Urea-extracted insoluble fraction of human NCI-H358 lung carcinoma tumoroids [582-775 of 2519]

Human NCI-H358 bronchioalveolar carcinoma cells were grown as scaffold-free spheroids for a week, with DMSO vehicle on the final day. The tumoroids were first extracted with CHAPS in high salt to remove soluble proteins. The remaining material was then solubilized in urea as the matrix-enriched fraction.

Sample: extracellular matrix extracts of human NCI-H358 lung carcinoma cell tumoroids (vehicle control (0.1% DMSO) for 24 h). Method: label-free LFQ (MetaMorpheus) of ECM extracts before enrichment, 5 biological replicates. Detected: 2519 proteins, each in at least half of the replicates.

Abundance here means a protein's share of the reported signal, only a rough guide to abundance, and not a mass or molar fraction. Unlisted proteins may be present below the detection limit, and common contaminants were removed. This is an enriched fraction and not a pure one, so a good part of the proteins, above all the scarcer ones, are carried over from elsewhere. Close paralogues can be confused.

Signal recognition particle subunit SRP68 (SRP68): 0.035%, annotated in: cytoplasm and nucleus; Endothelin-converting enzyme 1 (ECE1): 0.035%, annotated in: cell membrane; Kunitz-type protease inhibitor 1 (SPINT1): 0.035%, annotated in: secreted and cytoplasm; Nicotinamide phosphoribosyltransferase (NAMPT): 0.035%, annotated in: nucleus and cytoplasm; Ribosomal RNA processing protein 1 homolog A (RRP1): 0.035%, annotated in: nucleus and nucleolus; Ras-related protein Rab-2A (RAB2A): 0.035%, annotated in: endoplasmic reticulum and melanosome; Transmembrane protein 11, mitochondrial (TMEM11): 0.035%, annotated in: mitochondrion; Torsin-1A-interacting protein 1 (TOR1AIP1): 0.035%, annotated in: nucleus; Histone H1.10 (H1-10): 0.035%, annotated in: nucleus and chromosome.
CD59 glycoprotein (CD59): 0.035%, annotated in: cell membrane and secreted; Clusterin (CLU): 0.035%, annotated in: secreted and cytoplasm; NADH dehydrogenase [ubiquinone] iron-sulfur protein 5 (NDUFS5): 0.034%, annotated in: mitochondrion; Dual specificity testis-specific protein kinase 2 (TESK2): 0.034%, annotated in: nucleus; U3 small nucleolar RNA-associated protein NOL7 (NOL7): 0.034%, annotated in: nucleus and nucleolus; Junctional adhesion molecule A (F11R): 0.034%, annotated in: cell junction and tight junction; Serine/arginine repetitive matrix protein 2 (SRRM2): 0.034%, annotated in: nucleus; Tubulin alpha-1C chain (TUBA1C): 0.034%, annotated in: cytoplasm and cytoskeleton; ATP-dependent RNA helicase DDX18 (DDX18): 0.034%, annotated in: nucleus and nucleolus.
Myosin-7B (MYH7B): 0.034%, found in 4 of 5, annotated in: membrane; NADH dehydrogenase [ubiquinone] 1 beta subcomplex subunit 3 (NDUFB3): 0.034%, annotated in: mitochondrion; Guanine nucleotide-binding protein G(i) subunit alpha-3 (GNAI3): 0.034%, annotated in: cytoplasm and cell membrane; Retinoic acid-induced protein 3 (GPRC5A): 0.034%, annotated in: cell membrane and cytoplasmic vesicle membrane; Extended synaptotagmin-1 (ESYT1): 0.034%, annotated in: endoplasmic reticulum and cell membrane; Nicastrin (NCSTN): 0.034%, annotated in: membrane and cytoplasmic vesicle membrane; NADH dehydrogenase [ubiquinone] 1 beta subcomplex subunit 5, mitochondrial (NDUFB5): 0.034%, annotated in: mitochondrion; Utrophin (UTRN): 0.034%, annotated in: postsynaptic cell membrane and cytoplasm; Actin-related protein 3 (ACTR3): 0.034%, annotated in: cytoplasm and cytoskeleton.
T-complex protein 1 subunit epsilon (CCT5): 0.034%, annotated in: cytoplasm and cytoskeleton; Large ribosomal subunit protein mL49 (MRPL49): 0.034%, annotated in: mitochondrion; Double-stranded RNA-specific adenosine deaminase (ADAR): 0.034%, annotated in: cytoplasm and nucleus; DNA repair nuclease/redox regulator APEX1 (APEX1): 0.034%, annotated in: nucleus and nucleolus; Regulator of nonsense transcripts 1 (UPF1): 0.034%, annotated in: cytoplasm and p-body; NPC intracellular cholesterol transporter 2 (NPC2): 0.034%, annotated in: secreted and endoplasmic reticulum; ATP synthase F(1) complex subunit gamma, mitochondrial (ATP5F1C): 0.033%, annotated in: mitochondrion; Large ribosomal subunit protein eL43 (RPL37A): 0.033%, annotated in: cytoplasm; Small ribosomal subunit protein eS26 (RPS26): 0.033%, annotated in: cytoplasm and cytosol.
Inverted formin-2 (INF2): 0.033%, annotated in: cytoplasm and perinuclear region; Sialidase-1 (NEU1): 0.033%, annotated in: lysosome and cell membrane; Heterogeneous nuclear ribonucleoprotein H2 (HNRNPH2): 0.033%, annotated in: nucleus and nucleoplasm; U3 small nucleolar RNA-interacting protein 2 (RRP9): 0.033%, annotated in: nucleus and nucleolus; Chromodomain-helicase-DNA-binding protein 4 (CHD4): 0.033%, annotated in: nucleus and cytoplasm; Signal recognition particle subunit SRP72 (SRP72): 0.033%, annotated in: cytoplasm and endoplasmic reticulum; Integrin alpha-2 (ITGA2): 0.033%, annotated in: membrane; Peroxiredoxin-5, mitochondrial (PRDX5): 0.033%, annotated in: mitochondrion and cytoplasm; Calcium/calmodulin-dependent protein kinase type II subunit delta (CAMK2D): 0.033%, annotated in: cell membrane and sarcolemma.
Tubulin alpha-4A chain (TUBA4A): 0.033%, annotated in: cytoplasm and cytoskeleton; Translocon-associated protein subunit alpha (SSR1): 0.032%, annotated in: endoplasmic reticulum; Occludin (OCLN): 0.032%, annotated in: cell membrane and cell junction; Peroxiredoxin-6 (PRDX6): 0.032%, annotated in: cytoplasm and lysosome; Transmembrane protein 33 (TMEM33): 0.032%, annotated in: endoplasmic reticulum and melanosome; Major vault protein (MVP): 0.032%, annotated in: cytoplasm and nucleus; Adenylate kinase 2, mitochondrial (AK2): 0.032%, annotated in: mitochondrion; Methylcrotonoyl-CoA carboxylase beta chain, mitochondrial (MCCC2): 0.032%, annotated in: mitochondrion; Complement factor H (CFH): 0.032%, annotated in: secreted.
Malectin (MLEC): 0.032%, annotated in: endoplasmic reticulum; Signal peptidase complex subunit 3 (SPCS3): 0.032%, annotated in: endoplasmic reticulum; Annexin A11 (ANXA11): 0.032%, annotated in: cytoplasm and melanosome; Nucleoprotein TPR (TPR): 0.032%, annotated in: nucleus and nuclear pore complex; Heterogeneous nuclear ribonucleoprotein A/B (HNRNPAB): 0.032%, annotated in: nucleus and cytoplasm; MICOS complex subunit MIC13 (MICOS13): 0.032%, annotated in: mitochondrion; 6-phosphogluconate dehydrogenase, decarboxylating (PGD): 0.032%, annotated in: cytoplasm; Phenylalanine--tRNA ligase beta subunit (FARSB): 0.032%, annotated in: cytoplasm; 26S proteasome non-ATPase regulatory subunit 3 (PSMD3): 0.032%.
Gamma-interferon-inducible protein 16 (IFI16): 0.032%, annotated in: nucleus and cytoplasm; ADP/ATP translocase 3 (SLC25A6): 0.032%, annotated in: mitochondrion and membrane; Lipolysis-stimulated lipoprotein receptor (LSR): 0.031%, annotated in: cell membrane and cell junction; NADH dehydrogenase [ubiquinone] 1 beta subcomplex subunit 8, mitochondrial (NDUFB8): 0.031%, annotated in: mitochondrion; Eukaryotic translation initiation factor 2 subunit 2 (EIF2S2): 0.031%, annotated in: cytoplasm and cytosol; High mobility group protein B2 (HMGB2): 0.031%, annotated in: nucleus and chromosome; Septin-2 (SEPTIN2): 0.031%, annotated in: cytoplasm and cytoskeleton; KH domain-containing, RNA-binding, signal transduction-associated protein 1 (KHDRBS1): 0.031%, annotated in: nucleus and cytoplasm; HIG1 domain family member 1A, mitochondrial (HIGD1A): 0.031%, annotated in: mitochondrion.
GPI-anchor transamidase component GPAA1 (GPAA1): 0.031%, annotated in: endoplasmic reticulum; Claudin-3 (CLDN3): 0.031%, annotated in: cell junction and tight junction; L-lactate dehydrogenase B chain (LDHB): 0.031%, annotated in: cytoplasm and mitochondrion; Charged multivesicular body protein 4a (CHMP4A): 0.031%, annotated in: cytoplasmic vesicle membrane and late endosome membrane; Protein LYRIC (MTDH): 0.031%, annotated in: endoplasmic reticulum and nucleus; Sorting nexin-2 (SNX2): 0.031%, annotated in: early endosome membrane and cell projection; Membrane-bound acylglycerophosphatidylinositol O-acyltransferase MBOAT7 (MBOAT7): 0.031%, annotated in: endoplasmic reticulum; Tubulin beta-4B chain (TUBB4B): 0.031%, annotated in: cytoplasm and cytoskeleton; Activator of 90 kDa heat shock protein ATPase homolog 1 (AHSA1): 0.031%, annotated in: cytoplasm and cytosol.
Estradiol 17-beta-dehydrogenase 11 (HSD17B11): 0.031%, annotated in: endoplasmic reticulum and lipid droplet; Activity-dependent neuroprotector homeobox protein (ADNP): 0.031%, annotated in: nucleus and chromosome; Large ribosomal subunit protein uL11m (MRPL11): 0.03%, annotated in: mitochondrion; Guanine nucleotide-binding protein G(I)/G(S)/G(O) subunit gamma-12 (GNG12): 0.03%, annotated in: cell membrane; Cysteine-rich protein 1 (CRIP1): 0.03%; Enhancer of rudimentary homolog (ERH): 0.03%, annotated in: nucleus; Periostin (POSTN): 0.03%, annotated in: Golgi and secreted; Protein kinase C and casein kinase substrate in neurons protein 2 (PACSIN2): 0.03%, annotated in: cytoplasm and cytoskeleton; Vesicle-associated membrane protein-associated protein A (VAPA): 0.03%, annotated in: endoplasmic reticulum and cell membrane.
EH domain-containing protein 1 (EHD1): 0.03%, annotated in: recycling endosome membrane and early endosome membrane; Proliferation-associated protein 2G4 (PA2G4): 0.03%, annotated in: cytoplasm and nucleus; Large ribosomal subunit protein mL43 (MRPL43): 0.03%, annotated in: mitochondrion; 14-3-3 protein gamma (YWHAG): 0.03%, annotated in: cytoplasm and cytosol; Armadillo repeat-containing protein 10 (ARMC10): 0.03%, annotated in: endoplasmic reticulum and mitochondrion; Cytochrome b5 type B (CYB5B): 0.03%, annotated in: mitochondrion; DNA replication licensing factor MCM6 (MCM6): 0.03%, annotated in: nucleus and chromosome; Proteasome activator complex subunit 1 (PSME1): 0.03%; Nucleoside diphosphate kinase A (NME1): 0.03%, annotated in: cytoplasm and nucleus.
Protein S100-A6 (S100A6): 0.03%, annotated in: nucleus and cytoplasm; Endoplasmic reticulum metallopeptidase 1 (ERMP1): 0.03%, annotated in: endoplasmic reticulum; Complement C3 (C3): 0.03%, found in 3 of 5, annotated in: secreted and cell surface; Endoplasmic reticulum resident protein 29 (ERP29): 0.03%, annotated in: endoplasmic reticulum and melanosome; Polyadenylate-binding protein 2 (PABPN1): 0.03%, annotated in: nucleus and cytoplasm; PAT complex subunit CCDC47 (CCDC47): 0.03%, annotated in: endoplasmic reticulum and rough endoplasmic reticulum membrane; Myelin expression factor 2 (MYEF2): 0.03%, annotated in: nucleus; Complex I assembly factor ACAD9, mitochondrial (ACAD9): 0.029%, annotated in: mitochondrion; Carboxypeptidase D (CPD): 0.029%, annotated in: cell membrane.
Obg-like ATPase 1 (OLA1): 0.029%, annotated in: cytoplasm and nucleus; Probable ribosome biogenesis protein RLP24 (RSL24D1): 0.029%, annotated in: nucleus and nucleolus; Interferon-induced, double-stranded RNA-activated protein kinase (EIF2AK2): 0.029%, annotated in: cytoplasm and nucleus; Protein S100-A11 (S100A11): 0.029%, annotated in: cytoplasm and nucleus; Delta(14)-sterol reductase LBR (LBR): 0.029%, annotated in: nucleus and endoplasmic reticulum; FAS-associated factor 2 (FAF2): 0.029%, annotated in: cytoplasm and lipid droplet; Pre-B-cell leukemia transcription factor-interacting protein 1 (PBXIP1): 0.029%, annotated in: cytoplasm and cytoskeleton; Ceramide synthase 6 (CERS6): 0.029%, annotated in: endoplasmic reticulum; Sodium/potassium-transporting ATPase subunit alpha-1 (ATP1A1): 0.029%, annotated in: cell membrane and basolateral cell membrane.
UDP-glucose:glycoprotein glucosyltransferase 1 (UGGT1): 0.029%, annotated in: endoplasmic reticulum; Transmembrane protein 65 (TMEM65): 0.029%, annotated in: cell membrane and mitochondrion; Protein S100-A10 (S100A10): 0.029%; Dolichol-phosphate mannosyltransferase subunit 1 (DPM1): 0.029%, annotated in: endoplasmic reticulum; DNA damage-binding protein 1 (DDB1): 0.029%, annotated in: cytoplasm and nucleus; Rho GDP-dissociation inhibitor 1 (ARHGDIA): 0.029%, annotated in: cytoplasm; Cytochrome c oxidase assembly protein COX20, mitochondrial (COX20): 0.029%, annotated in: mitochondrion; Cytochrome c oxidase subunit NDUFA4 (NDUFA4): 0.029%, annotated in: mitochondrion; Exonuclease 3'-5' domain-containing protein 2 (EXD2): 0.029%, annotated in: mitochondrion and nucleus.
Peptidyl-prolyl cis-trans isomerase FKBP3 (FKBP3): 0.029%, annotated in: nucleus; Arginine--tRNA ligase, cytoplasmic (RARS1): 0.028%, annotated in: cytoplasm and cytosol; Cyclin-dependent kinase 1 (CDK1): 0.028%, annotated in: nucleus and cytoplasm; Histone H1.4 (H1-4): 0.028%, annotated in: nucleus and chromosome; Hypoxia up-regulated protein 1 (HYOU1): 0.028%, annotated in: endoplasmic reticulum; Nuclear autoantigen Sp-100 (SP100): 0.028%, annotated in: nucleus and pml body; Protein-glutamine gamma-glutamyltransferase 2 (TGM2): 0.028%, annotated in: cytoplasm and cytosol; 14-3-3 protein theta (YWHAQ): 0.028%, annotated in: cytoplasm; EH domain-containing protein 4 (EHD4): 0.028%, annotated in: early endosome membrane and recycling endosome membrane.
Nucleoside diphosphate kinase B (NME2): 0.028%, annotated in: cytoplasm and cell projection; Lipopolysaccharide-responsive and beige-like anchor protein (LRBA): 0.028%, annotated in: cell membrane and endoplasmic reticulum; Protein TFG (TFG): 0.028%, annotated in: endoplasmic reticulum; Septin-9 (SEPTIN9): 0.028%, annotated in: cytoplasm and cytoskeleton; 3-beta-hydroxysteroid-Delta(8),Delta(7)-isomerase (EBP): 0.028%, annotated in: endoplasmic reticulum and nucleus; Vesicle-fusing ATPase (NSF): 0.028%, annotated in: cytoplasm; Ribosome biogenesis protein WDR12 (WDR12): 0.028%, annotated in: nucleus and nucleolus; NADH dehydrogenase [ubiquinone] 1 beta subcomplex subunit 6 (NDUFB6): 0.028%, annotated in: mitochondrion; NADH dehydrogenase [ubiquinone] iron-sulfur protein 7, mitochondrial (NDUFS7): 0.028%, annotated in: mitochondrion.
14-3-3 protein sigma (SFN): 0.028%, annotated in: cytoplasm and nucleus; Protein AHNAK2 (AHNAK2): 0.028%, annotated in: nucleus; Dihydrolipoyllysine-residue succinyltransferase component of 2-oxoglutarate dehydrogenase complex, mitochondrial (DLST): 0.028%, annotated in: mitochondrion and nucleus; Synaptosomal-associated protein 23 (SNAP23): 0.028%, annotated in: cell membrane and synapse; Apoptosis regulator BAX (BAX): 0.028%, annotated in: mitochondrion and cytoplasm; Calpastatin (CAST): 0.027%; SERPINE1 mRNA-binding protein 1 (SERBP1): 0.027%, annotated in: cytoplasm and nucleus; CDGSH iron-sulfur domain-containing protein 1 (CISD1): 0.027%, annotated in: mitochondrion; FACT complex subunit SSRP1 (SSRP1): 0.027%, annotated in: nucleus and nucleolus.
Tapasin (TAPBP): 0.027%, annotated in: endoplasmic reticulum; General vesicular transport factor p115 (USO1): 0.027%, annotated in: cytoplasm and cytosol; Glutathione reductase, mitochondrial (GSR): 0.027%, annotated in: mitochondrion and cytoplasm; Lysosomal acid glucosylceramidase (GBA1): 0.027%, annotated in: lysosome; Annexin A7 (ANXA7): 0.027%; WD repeat-containing protein 36 (WDR36): 0.027%, annotated in: nucleus and nucleolus; DNA replication licensing factor MCM3 (MCM3): 0.027%, annotated in: nucleus and chromosome; GPI-anchor transamidase component PIGS (PIGS): 0.027%, annotated in: endoplasmic reticulum; Ribosome biogenesis regulatory protein homolog (RRS1): 0.027%, annotated in: nucleus and nucleolus.
Mucin-1 (MUC1): 0.027%, annotated in: apical cell membrane and secreted; 26S proteasome regulatory subunit 10B (PSMC6): 0.027%, annotated in: cytoplasm and nucleus; Growth hormone-inducible transmembrane protein (GHITM): 0.027%, annotated in: mitochondrion; Alanine--tRNA ligase, cytoplasmic (AARS1): 0.027%, annotated in: cytoplasm and nucleus; E3 ubiquitin-protein ligase MARCHF5 (MARCHF5): 0.027%, annotated in: mitochondrion and endoplasmic reticulum; Sec1 family domain-containing protein 1 (SCFD1): 0.026%, annotated in: cytoplasm and endoplasmic reticulum; Trifunctional purine biosynthetic protein adenosine-3 (GART): 0.026%; Splicing factor 3A subunit 1 (SF3A1): 0.026%, annotated in: nucleus; Transmembrane emp24 domain-containing protein 4 (TMED4): 0.026%, annotated in: endoplasmic reticulum.
Epidermal retinol dehydrogenase 2 (SDR16C5): 0.026%, annotated in: endoplasmic reticulum; Histone H2B type 1-A (H2BC1): 0.026%, annotated in: nucleus and chromosome; Myosin light polypeptide 6 (MYL6): 0.026%; Nurim (NRM): 0.026%, annotated in: nucleus; Exportin-7 (XPO7): 0.026%, annotated in: cytoplasm and nucleus; Torsin-4A (TOR4A): 0.026%, annotated in: membrane; Cytoplasmic FMR1-interacting protein 1 (CYFIP1): 0.026%, annotated in: cytoplasm and perinuclear region; Sphingomyelin phosphodiesterase 4 (SMPD4): 0.026%, annotated in: endoplasmic reticulum and Golgi; Cytochrome b-c1 complex subunit Rieske, mitochondrial (UQCRFS1): 0.026%, annotated in: mitochondrion.
Complement component 1 Q subcomponent-binding protein, mitochondrial (C1QBP): 0.026%, annotated in: mitochondrion and nucleus; Reticulocalbin-2 (RCN2): 0.026%, annotated in: endoplasmic reticulum; Large ribosomal subunit protein mL37 (MRPL37): 0.026%, annotated in: mitochondrion; 182 kDa tankyrase-1-binding protein (TNKS1BP1): 0.026%, annotated in: nucleus and cytoplasm; Protein Niban 2 (NIBAN2): 0.026%, annotated in: cytoplasm and cytosol; Ribosome production factor 1 (RPF1): 0.026%, annotated in: nucleus and nucleolus; Putative small nuclear ribonucleoprotein G-like protein 15 (SNRPGP15): 0.026%, annotated in: nucleus; Myosin-14 (MYH14): 0.026%; Cathepsin B (CTSB): 0.026%, annotated in: lysosome and melanosome.
Calcineurin B homologous protein 1 (CHP1): 0.025%, annotated in: nucleus and cytoplasm; Secretory carrier-associated membrane protein 3 (SCAMP3): 0.025%, annotated in: membrane; Poly(U)-binding-splicing factor PUF60 (PUF60): 0.025%, annotated in: nucleus; Solute carrier family 12 member 2 (SLC12A2): 0.025%, annotated in: basolateral cell membrane; Surfeit locus protein 4 (SURF4): 0.025%, annotated in: endoplasmic reticulum and Golgi.